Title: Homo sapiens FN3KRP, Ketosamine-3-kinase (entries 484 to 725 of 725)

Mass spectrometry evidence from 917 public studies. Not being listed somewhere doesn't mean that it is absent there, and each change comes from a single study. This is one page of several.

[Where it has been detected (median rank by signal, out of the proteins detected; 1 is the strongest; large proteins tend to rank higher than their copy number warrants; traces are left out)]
• Huh7 xenograft tumor (Homo sapiens with Mus musculus) [#2800 of 4400 (1 study)]
• OE33 cells [#3100 of 5500 (1 study)]
• endothelial colony forming cells [#3900 of 8300 (1 study)]
• NBL-S cells [#2700 of 3900 (1 study)]
• A549-hACE2 cells [#3500 of 6700 (1 study)]
• BE(2)-C cells [#3200 of 5400 (2 studies, 2200 to 4100)]
• lung adenocarcinoma cells [#3600 of 7100 (2 studies, 2200 to 5000)]
• NALM-6 cells [#3900 of 8100 (1 study)]
• pericytes [#3500 of 6500 (1 study)]
• dermal lymphatic endothelial cells [#2900 of 4600 (1 study)]
• SIG-M5 cells [#3300 of 5800 (1 study)]
• monocyte-derived mature dendritic cells [#2700 of 3900 (1 study)]
• iPSC-derived cardiomyocytes [#3500 of 6500 (3 studies, 2700 to 5900)]
• cultured cancer cells [#4000 of 8300 (1 study)]
• monocyte-derived mature dendritic cells (Homo sapiens with Human alphaherpesvirus 1) [#2700 of 3900 (1 study)]
• SNU-C5 cells (Homo sapiens with Escherichia coli) [#4200 of 9100 (1 study)]
• IMR-90 cells [#3800 of 7500 (1 study)]
• HFF-1 cells (Homo sapiens with Human betaherpesvirus 5) [#3100 of 5100 (1 study)]
• THP-1 macrophages (Homo sapiens with Vaccinia virus) [#3700 of 7200 (1 study)]
• K029A cells [#3600 of 6600 (1 study)]
• HMC3 cells [#4000 of 8100 (2 studies, 2600 to 5300)]
• low-grade serous ovarian carcinoma cell lines [#3300 of 5500 (1 study)]
• fibroblasts [#3700 of 7000 (4 studies, 2200 to 4700)]
• aortic smooth muscle cells [#3200 of 5300 (1 study)]
• intestinal organoid monolayers (Homo sapiens with microbial community) [#3500 of 6300 (1 study)]
• HEK293T cells (Homo sapiens with Severe acute respiratory syndrome coronavirus 2) [#3200 of 5200 (1 study)]
• SNU-C5 cells [#4000 of 8000 (1 study)]
• HEL92.1.7 cells [#3400 of 5800 (1 study)]
• colon cancer cells [#3500 of 6100 (1 study)]
• sperm [#3700 of 6800 (2 studies, 3400 to 3900)]
• MCF7 and T47D cells [#3800 of 7400 (1 study)]
• 1BR3-hTERT cells [#3800 of 7400 (1 study)]
• VL-17A cells [#3500 of 6100 (1 study)]
• EOL-1 cells [#3400 of 5900 (1 study)]
• OKF6/TERT1 cells [#2900 of 4100 (1 study)]
• ERα-CALUX cells [#3100 of 4700 (1 study)]
• iPSC-derived endothelial cells [#3700 of 6700 (1 study)]
• THP-1 cells (Homo sapiens with Semliki Forest virus) [#3200 of 4900 (1 study)]
• SW1463 cells [#4200 of 8600 (1 study)]
• liver sinusoidal endothelial cells [#3700 of 6800 (1 study)]
• OCI-Ly1 cells [#4000 of 7900 (1 study)]
• NCI-H23 cells [#3500 of 6100 (2 studies, 2000 to 5000)]
• UT-7 cells [#3500 of 5900 (1 study)]
• HAP1 cells [#3800 of 7100 (9 studies, middle half 3500 to 4100)]
• H9 embryonic stem cells [#3100 of 4600 (1 study)]
• stem cell-derived cerebral organoids [#3400 of 5600 (1 study)]
• PSN1 cells [#4400 of 8900 (1 study)]
• SKM-1 cells [#3600 of 6000 (1 study)]
• LS1034 cells [#4100 of 7900 (1 study)]
• MIA PaCa-2 cells [#3700 of 6100 (7 studies, 2400 to 5000)]
• HFFF-TERT fibroblasts (Homo sapiens with Human betaherpesvirus 5) [#3900 of 7000 (2 studies, 3900 to 4000)]
• TEX cells [#3900 of 6800 (1 study)]
• AGS cells [#3400 of 5200 (2 studies)]
• embryoid bodies [#4000 of 7200 (1 study)]
• RC-K8 cells [#4200 of 7800 (1 study)]
• iPSC-derived cardioids [#3200 of 4600 (1 study)]
• HFFF2 cells [#3900 of 6700 (1 study)]
• iPSC-derived neurons [#3900 of 6900 (5 studies, 2600 to 5000)]
• T-REx-293 cells [#4500 of 8900 (1 study)]
• fibroblasts (Homo sapiens with human cytomegalovirus) [#3900 of 6600 (1 study)]
• giant cell tumor of bone cells [#4000 of 7000 (1 study)]
• pericytes (Homo sapiens with Human immunodeficiency virus 1 with Severe acute respiratory syndrome coronavirus 2) [#3900 of 6500 (1 study)]
• OCI-AML3 cells [#3800 of 6000 (1 study)]
• iPSC-derived midbrain progenitor cells [#4000 of 6700 (1 study)]
• MEL202 R625G-DEG cells [#4300 of 7900 (1 study)]
• DAOY cells [#4100 of 7000 (1 study)]
• cultured breast cell line [#4100 of 6900 (1 study)]
• HFFF2 cells (Homo sapiens with Human betaherpesvirus 5) [#4100 of 6800 (1 study)]
• RS4;11 cells [#3800 of 5800 (1 study)]
• vertebra bone marrow [#3600 of 5400 (1 study)]
• pericytes (Homo sapiens with Severe acute respiratory syndrome coronavirus 2) [#4000 of 6500 (1 study)]
• brain microvascular endothelial cells [#4000 of 6500 (2 studies, 3700 to 4300)]
• QBI-293 cells [#4100 of 7000 (1 study)]
• osteoblasts [#4200 of 7100 (1 study)]
• PLB-985 cells [#3800 of 5900 (1 study)]
• iPSC-derived macrophages [#4200 of 7200 (2 studies, 2400 to 6100)]
• NCI-H2030 cells [#4400 of 7900 (1 study)]
• NCI-H1568 cells [#4200 of 7200 (1 study)]
• osteosarcoma cells [#4200 of 7100 (1 study)]
• OCI-AML5 cells [#3900 of 5900 (1 study)]
• AMO-1 cells [#3700 of 5300 (1 study)]
• pelvis bone marrow [#3700 of 5500 (1 study)]
• colorectal cancer organoids [#4000 of 6300 (2 studies, 3700 to 4300)]
• BJ-5ta cells [#4100 of 6400 (1 study)]
• patient-derived tumoroids [#4100 of 6600 (1 study)]
• HCT-15 cells [#3800 of 5400 (1 study)]
• NB4 cells [#4000 of 6000 (1 study)]
• pluripotent stem cells [#3900 of 5600 (1 study)]
• A2780 cells [#4600 of 7600 (2 studies, 4400 to 4800)]
• proximal tubular epithelial cells [#4300 of 6400 (1 study)]
• induced pluripotent stem cells [#4800 of 7700 (10 studies, middle half 4000 to 4900)]
• PEO1 cells [#4400 of 6300 (1 study)]
• JJN-3 cells [#5100 of 8400 (1 study)]
• hepatic stellate cells [#4400 of 6400 (1 study)]
• NCI-H929 cells [#5100 of 8500 (1 study)]
• KBM-7 cells [#4800 of 7500 (1 study)]
• H1299 cells [#4900 of 7500 (2 studies, 4600 to 5200)]
• 293T cells (Homo sapiens with Severe acute respiratory syndrome coronavirus 2) [#5000 of 7600 (1 study)]
• SU.86.86 cells [#5200 of 7900 (1 study)]
• 293T cells [#5100 of 7600 (1 study)]
• Flp-In T-REx 293 cells [#5400 of 8300 (1 study)]
• D283 Med cells [#6000 of 9600 (1 study)]

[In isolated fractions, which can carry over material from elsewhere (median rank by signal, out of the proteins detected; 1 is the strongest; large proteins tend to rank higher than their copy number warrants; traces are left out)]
• breast adipose tissue, extracellular vesicles [#370 of 2300 (1 study)]
• spinal cord, synaptoneurosomes [#700 of 5500 (1 study)]
• retina, lysis buffer extract [#660 of 4400 (1 study)]
• hippocampus, lysis buffer extract [#1000 of 4300 (1 study)]
• fibroblasts, cytosol (Homo sapiens with Murine respirovirus) [#1200 of 5900 (1 study)]
• Jurkat cells, extracellular vesicles [#980 of 3600 (1 study)]
• white matter, extracellular vesicles [#990 of 3500 (1 study)]
• LNCaP cells, extracellular vesicles [#1000 of 3800 (1 study)]
• MDA-MB-231 cells, cytosol [#1100 of 4200 (1 study)]
• fibroblasts, cytosol [#1400 of 6100 (1 study)]
• engineered vascular tissue, ECM-enriched extract (guanidine) [#1700 of 7800 (1 study)]
• engineered vascular tissue, soluble extract [#1800 of 8100 (1 study)]
• IMR-90 cells, soluble fraction [#1900 of 7100 (1 study)]
• angular gyrus, sarkosyl-insoluble fraction [#2000 of 7500 (1 study)]

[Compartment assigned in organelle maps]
• cytosol [U2OS cells, HEK293 cells, SGBS adipocytes, SGBS preadipocytes, THP-1 cells, iNeurons, iPSC-CMs, A549 cells]

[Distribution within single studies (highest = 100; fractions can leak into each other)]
• T47D cells 100, SUM149PT cells 92, MDA-MB-157 cells 71, HCC38 cells 64, down to MCF7 cells 51
• MDA-MB-453 cells 100, MDA-MB-468 cells 66, HCC1937 cells 59, MDA-MB-231 cells 59, down to BT-549 cells 42
• foreskin fibroblasts 100, embryoid bodies 72, induced pluripotent stem cells 50
• HT-29 cells 100, induced pluripotent stem cells 37, RKO cells 36
• MM1 cells 100, SET-2 cells 92, MM6 cells 75, Mono-Mac-6 cells 71, down to OCI-AML2 cells 26
• SK-MEL-3 cells 100, SK-MEL-1 cells 84, G-361 cells 52, RPMI-7951 cells 46, down to SH-4 cells 29
• COG-LL-394h cells 100, COG-LL-355h cells 85, TALL-104 cells 75, MOLT-14 cells 71, down to CCRF-CEM cells 31
• COR-L24 cells 100, TT cells 65, KYSE-270 cells 61, SU.86.86 cells 20
• HLE cells 100, SNU-387 cells 41, SNU-182 cells 39, Huh7 cells 36, down to HuH-6 cells 4
• SK-MEL-2 cells 100, K562 cells 87, Jurkat cells 80, LPS141 cells 67, down to NCI-H2030 cells 27
• SW1990 cells 100, HPAC cells 62, AsPC-1 cells 62, PANC-1 cells 57, down to MIA PaCa-2 cells 26
• HLE cells 100, SNU-387 cells 42, SNU-182 cells 39, Huh7 cells 36, down to Huh-6 cells 4
• fractions of HEK293T cells: SEC61b-positive ER membrane vesicles 100, whole 88, microsomes 57

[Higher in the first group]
• human 22Rv1 prostate cancer cells | PeS-9 (4 µM, 48 h) vs DMSO vehicle | 1.7× (n=3)
• human 22Rv1 prostate cancer cells vs human RWPE-1 benign prostate epithelial cells | 22Rv1 prostate cancer cells vs benign RWPE-1 cells, both in MEM | 1.7× (n=3)
• human A375 melanoma cells | gemcitabine (20 nM, 24 h) vs untreated | 2.2× (n=3)
• large extracellular vesicles isolated from blood plasma of healthy adults | 7 days storage vs immediate processing, citrate tube | 4.7× (n=3)
• human Calu-3 cells | SARS-CoV-2 infection (24 h) vs mock | 1.6× (n=3)
• chronically stimulated human primary CD8+ T cells expanded in culture | TWS119 (7 µmol/L) vs DMSO | 1.7× (n=3)
• human cerebral organoids derived from stem cells | day 25 vs day 0 of differentiation | 1.7× (n=4)
• human cerebral organoids derived from stem cells | day 43 vs day 0 of differentiation | 2.1× (n=4)
• human cerebral organoids derived from stem cells | day 70 vs day 0 of differentiation | 2.5× (n=4)
• human cerebral organoids derived from stem cells | day 120 vs day 0 of differentiation | 2.7× (n=4)
• 10-week cortical organoids differentiated from human induced pluripotent stem cells vs human induced pluripotent stem cells (UCLiOO017-A-1 line) | cortical organoids (IDMA medium) vs undifferentiated iPSCs | 4.5× (n=3)
• embryoid bodies differentiated from human hi12 iPSCs vs human hi12 induced pluripotent stem cells | embryoid bodies vs iPSCs | 1.4× (n=3)
• embryoid bodies differentiated from human H9 embryonic stem cells vs human H9 embryonic stem cells | embryoid body differentiation vs undifferentiated stem cells | 1.4× (n=3)
• embryoid bodies differentiated from human HS980 embryonic stem cells vs human HS980 embryonic stem cells | embryoid body differentiation vs undifferentiated stem cells | 1.6× (n=3)
• hepatic progenitor cells (day 9 of differentiation) derived from human embryonic stem cells | HNF4A DNA-binding domain deletion vs wild type, at day 9 | 1.6× (n=4)
• 3D spheroids of primary human hepatocytes | serum-free substitute vs fetal bovine serum at seeding, 2 weeks culture | quantified only in Serum-free week 2 (n=4)
• human imBMEP-A immortalized bone marrow erythroid progenitor cells | day 7 vs day 0 of differentiation | 2.7× (n=8)
• human hiPSC-derived Ngn2-induced neurons vs human hiPSCs | Ngn2-induced neurons (18 days) vs hiPSCs | 2.6× (n=2)
• human iPSC-derived NGN2-induced glutamatergic neurons | differentiation time point 10 vs time point 1 | 4.7× (n=2)
• H9 human embryonic stem cells differentiating into induced neurons by NGN2 induction | day 2 vs day 0 of neuronal differentiation | 1.7× (n=2)
• H9 human embryonic stem cells differentiating into induced neurons by NGN2 induction | day 4 vs day 0 of neuronal differentiation | 2.3× (n=2)
• H9 human embryonic stem cells differentiating into induced neurons by NGN2 induction | day 6 vs day 0 of neuronal differentiation | 2.5× (n=2)
• H9 human embryonic stem cells differentiating into induced neurons by NGN2 induction | day 8 vs day 0 of neuronal differentiation | 2.3× (n=2); this study has 2 more such comparisons
• human iPSC-derived cells carrying doxycycline-inducible NGN2, cultured feeder-free | day 7 of neuronal induction vs undifferentiated iPSCs | 1.9× (n=3)
• human iPSC-derived cells carrying doxycycline-inducible NGN2, cultured feeder-free | day 14 of neuronal induction vs undifferentiated iPSCs | 2.2× (n=3)
• small extracellular vesicles from the supernatant of human iPSC-derived astrocytes | JC polyomavirus infection (day 28) vs mock infection | 3× (n=4)
• human induced pluripotent stem cells differentiated into keratinocytes in culture | day 17 of differentiation vs day 0 | 2× (n=5)
• human KOLF2.1J iPSCs differentiated into neurons in culture | day 3 of neuronal differentiation vs undifferentiated iPSCs | 2.3× (n=5)
• human KOLF2.1J iPSCs differentiated into neurons in culture | day 10 of neuronal differentiation vs undifferentiated iPSCs | 2.3× (n=5)
• human KOLF2.1J iPSCs differentiated into neurons in culture | day 14 of neuronal differentiation vs undifferentiated iPSCs | 2.6× (n=5)
• human KOLF2.1J iPSCs differentiated into neurons in culture | day 21 of neuronal differentiation vs undifferentiated iPSCs | 2.8× (n=5)
• human KOLF2.1J iPSCs differentiated into neurons in culture | day 28 of neuronal differentiation vs undifferentiated iPSCs | 2.8× (n=5)
• human MCF7 breast cancer cells | long-term estrogen deprivation vs parental regular medium | 1.5× (n=3)
• human MDA-MB-231 breast cancer cells | palbociclib (7 days) vs DMSO, in serum-containing medium | 1.4× (n=2)
• human MDA-MB-231 breast cancer cells | palbociclib (7 days) vs DMSO, serum-free medium for the last 24 h | 1.4× (n=3)
• serum-free culture medium of human MDA-MB-231 breast cancer cells | palbociclib (7 days) vs DMSO | 1.3× (n=3)
• human MDA-MB-231 breast cancer cells | Melbourne Medium vs conventional DMEM, both in 2D culture | 1.6× (n=4)
• extracellular vesicles secreted by human MOLM-14 acute myeloid leukemia cells | 100 nM crenolanib vs DMSO control | 1.4× (n=3)
• human high-grade serous ovarian cancer cells | BCL2 inhibitor (72 h) vs DMSO | 4.2× (n=3)
• human high-grade serous ovarian cancer cells | MEK inhibitor (72 h) vs DMSO | 3.1× (n=3)
• human PaTu-8902 pancreatic cancer cells | 5 uM brequinar (7 days) vs DMSO | 1.3× (n=3)
• human PC3 prostate cancer cells vs human RWPE-1 benign prostate epithelial cells | PC3 prostate cancer cells vs benign RWPE-1 cells, both in MEM | 2.2× (n=3)
• human ReNcell neural stem cells differentiated into neurons | day 8 vs day 0 of neuronal induction, 2D culture | 1.8× (n=2)
• human ReNcell neural stem cells differentiated into neurons | day 18 vs day 0 of neuronal induction, 2D culture | 2× (n=2)
• human ReNcell neural stem cells differentiated into neurons | day 3 vs day 0 of neuronal induction, 3D culture | 1.4× (n=2)
• human ReNcell neural stem cells differentiated into neurons | day 8 vs day 0 of neuronal induction, 3D culture | 1.4× (n=2)
• human pluripotent stem cells differentiating into cerebral organoids | 8 days vs 0 min of differentiation | 1.4× (n=4)
• human SUM159 breast cancer cells | MZ1-resistant vs parental | 1.7× (n=4)
• post-mortem middle temporal lobe grey matter from human donors | early-onset Alzheimer's disease vs age-matched cognitively unimpaired younger controls | 2× (n=11)
• post-mortem middle temporal lobe grey matter from human donors | late-onset Alzheimer's disease vs age-matched cognitively unimpaired older controls | 1.5× (n=31)
• chromatin fraction of human U2OS cells | H2O2 (5 min) vs untreated | 1.9× (n=4)
• tissue-engineered human veins | reconditioning with whole blood vs decellularized | 2.9× (n=15)

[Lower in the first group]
• human acute myeloid leukaemia cells | TGS1 knockdown vs control shRNA | 2.1× (n=3)
• primary human brain astrocytes cultured from healthy cortical tissue | SARS-CoV-2 infection vs mock | 1.5× (n=3)
• primary human brain astrocytes cultured from healthy cortical tissue | HIV-1 and SARS-CoV-2 co-infection vs mock | 1.6× (n=3)
• primary B cells isolated from human peripheral blood and cultured | EBV infection (2 days) vs uninfected | 1.8× (n=3)
• primary B cells isolated from human peripheral blood and cultured | EBV infection (4 days) vs uninfected | 2.3× (n=3)
• primary B cells isolated from human peripheral blood and cultured | EBV infection (7 days) vs uninfected | 1.9× (n=3)
• primary B cells isolated from human peripheral blood and cultured | EBV infection (14 days) vs uninfected | 1.8× (n=3)
• primary B cells isolated from human peripheral blood and cultured | EBV infection (28 days) vs uninfected | 1.7× (n=3)
• sorted CD14++CD16- classical blood monocytes of adults | ARDS vs healthy control | 3.7× (n=4)
• human BT-549 breast cancer cells vs human MCF-10A breast epithelial cells | BT-549 triple-negative breast cancer cells vs non-tumorigenic MCF-10A cells | 2.6× (n=9)
• primary chronic lymphocytic leukemia B cells from peripheral blood of patients, cultured ex vivo | 96 h after BCR stimulation vs before stimulation | 1.7× (n=6)
• colorectal adenocarcinoma tissue of colorectal cancer patients vs colonic mucosa of colorectal cancer patients | colorectal adenocarcinoma vs matched benign colonic mucosa | 1.6× (n=15)
• human HFFF-TERT fibroblasts | MG132 (from 2 h after infection) vs no MG132, in vaccinia virus infection at 12 h | 1.3× (n=3)
• human HT-29 colorectal adenocarcinoma cells | 50 µM mitragynine (24 h) vs DMSO vehicle | 1.5× (n=5)
• human induced pluripotent stem cells 201B7 vs human dermal fibroblasts HDF1388 in culture | iPSC 201B7 vs parental dermal fibroblasts | 2.3× (n=3)
• human Ff-I01 iPSCs differentiated into hepatocyte-like cells in 2D culture | day 7 of differentiation vs day 0 iPSCs | 1.8× (n=3)
• human Ff-I01 iPSCs differentiated into hepatocyte-like cells in 2D culture | day 9 of differentiation vs day 0 iPSCs | 1.4× (n=3)
• human Ff-I01 iPSCs differentiated into hepatocyte-like cells in 2D culture | day 11 of differentiation vs day 0 iPSCs | 1.5× (n=3)
• human Ff-I01 iPSCs differentiated into hepatocyte-like cells in 2D culture | day 13 of differentiation vs day 0 iPSCs | 1.5× (n=3); this study has 2 more such comparisons
• laser-microdissected cells from FFPE lymph node tissue of a patient with composite lymphoma | classical Hodgkin lymphoma cells vs small lymphocytic lymphoma cells | 2.2× (n=4, technical repeats)
• human MCF-7 breast cancer cells | FGF2 (24 h) vs control | 1.6× (n=3)
• primary human myotubes differentiated in culture from skeletal muscle myoblasts in serum-free medium | IGF1 supplementation vs none, day 9 of differentiation | 1.5× (n=4)
• pancreatic cells differentiated in vitro from human embryonic stem cell line HUES8 | day 59 duct-like organoids vs day 13 pancreatic progenitors | 1.3× (n=3)
• human PC-3 prostate cancer cells | long-term zinc treatment vs untreated | 1.5× (n=3)
• human U-2 OS osteosarcoma cells | CPSF6 knockdown vs non-silencing control, both at 37 °C | 1.5× (n=4)
• human U-2 OS osteosarcoma cells | CPSF6 knockdown vs non-silencing control, both at 39 °C | 2.3× (n=4)
• human UM-Chor1 chordoma cells expressing Cas9 | TBXT-inhibiting DARPin D4 vs control DARPin E3_5, both with non-targeting sgRNA | 1.7× (n=3)
• human UM-Chor1 chordoma cells expressing Cas9 | TBXT-inhibiting DARPin D4 vs control DARPin E3_5, both with IGFBP3 knockout | 1.5× (n=3)

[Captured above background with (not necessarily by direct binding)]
• anti-FLAG pull-downs from human 293 cells transfected with FLAG-AK2 vs anti-FLAG pull-downs from human 293 cells transfected with empty vector | FLAG-AK2 pull-down vs empty vector pull-down, both SDA crosslinked in cells | 2.8× (n=3)
• glutathione-Sepharose pull-downs from human 293T cell lysate | GST-Spike tail (1237-1273) pull-down vs GST alone | quantified only in Full tail (n=3)
• anti-Strep pull-downs from human HEK293 Flp-In T-REx cells inducibly expressing SH-tagged bait | SH-SZT2 pull-down (starved) vs SH-GFP pull-down | 20× (n=6)
• pull-downs with recombinant K57A-Rlig1 from lysates of human HEK293 Rlig1-knockout cells vs pull-downs with beads alone from lysates of human HEK293 Rlig1-knockout cells | K57A-Rlig1 pull-down vs bead control, menadione-treated cells | 37× (n=3)
• anti-FLAG pull-downs from human HEK293T cells | FLAG-SCRIB pull-down vs control pull-down | 67× (n=9)
• anti-FLAG pull-downs from human HEK293T cells transfected with FLAG-tagged YARS1 vs anti-FLAG pull-downs from human HEK293T cells transfected with FLAG tag only | FLAG-YARS1 pull-down vs FLAG tag alone | quantified only in FLAG-YARS1 (n=3)
• anti-HA pull-downs from human HEK293T cells | HA-NS1 (F103/M106, G184) pull-down vs untransfected control | 23× (n=4)
• streptavidin pull-downs of biotinylated proteins from human HEK293 T-REx cells expressing miniTurboID-V5 | PRICKLE2 miniTurboID vs miniTurboID alone | 4.9× (n=5)
• lysates of interferon-treated, differentiated HBV-replicating HepG2H1.3 cells, pulled down with streptavidin beads | single-stranded DNA oligomer 034 pull-down vs beads only | 2.4× (n=4)
• lysates of interferon-treated, differentiated HBV-replicating HepG2H1.3 cells, pulled down with streptavidin beads | single-stranded DNA oligomer 035 pull-down vs beads only | 3.3× (n=4)
• immunoprecipitates from human U2OS cells | anti-SUMO2/3 IP vs control IgG IP, in wild-type cells | quantified only in WT SUMO2/3 IP (n=3)
• immunoprecipitates from human U2OS cells | anti-SUMO2/3 IP vs control IgG IP, in SENP3 knockout cells | quantified only in KO SUMO2/3 IP (n=3)
• anti-GFP pull-downs from human U2OS cells | GFP-VPS4a pull-down vs GFP control pull-down | 5.5× (n=3)
• surface-biotinylated proteins from human U-87 MG glioblastoma cells | biotin-labelled surface pull-down vs no-biotin control | quantified only in U87 biotin (n=3)
• streptavidin pull-downs from human U87MG glioma cells | surface-biotinylated capture vs control capture, normoxia | quantified only in Surface normoxia (n=3)
• streptavidin pull-downs from human U87MG glioma cells | surface-biotinylated capture vs control capture, hypoxia | quantified only in Surface hypoxia (n=3)

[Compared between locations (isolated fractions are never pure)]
• extracellular vesicles isolated by density gradient from postmortem brain tissue of individuals with Alzheimer's disease | density fraction 4 (endo-lysosomal-enriched EVs) vs fraction 1 (plasma membrane-enriched EVs) | 2× lower (n=8)
• Homo sapiens CD4+ T cells | nucleus vs cytosol, resting cells | 3.2× lower (n=3)
• Homo sapiens CD4+ T cells | membrane/organelle fraction vs cytosol, resting cells | 3.4× lower (n=3)
• cortical brain tissue of healthy adult humans | isolated cerebral vessels vs bulk cortical tissue | 7.8× lower (n=4)
• Homo sapiens | fibroblasts vs iPSCs | 2× higher (n=3)
• Homo sapiens | foreskin fibroblasts vs H9 embryonic stem cells | 1.4× higher (n=3)
• Homo sapiens | foreskin fibroblasts vs HS980 embryonic stem cells | 1.7× higher (n=3)
• human HEK293T cells expressing cleavable epitope-tagged SEC61b | microsomes vs cell lysate | 1.6× lower (n=3)
• Homo sapiens | hepatic stellate cells vs hepatocytes | 2.7× lower (n=3)
• Homo sapiens | HT-29 cells vs iPSCs | 2.7× higher (n=3)
• Homo sapiens | HUVECs vs iPSCs | 2.4× higher (n=3)
• Homo sapiens | liver sinusoidal endothelial cells vs hepatocytes | 2× lower (n=3)
• extracellular vesicles from human MDA-MB-231 breast cancer cells | MoVes vs small EVs | 4.3× lower (n=3)
• human neural stem cells | nucleus vs cytosol | 1.7× lower (n=4)
• Homo sapiens | hSYN1::dTomato+ neurons vs SOX2::EGFP+ progenitors at day 60 | 1.4× lower (n=3)
• Homo sapiens | fibroblast-like synoviocytes vs mesenchymal stromal cells | 1.7× higher (n=5)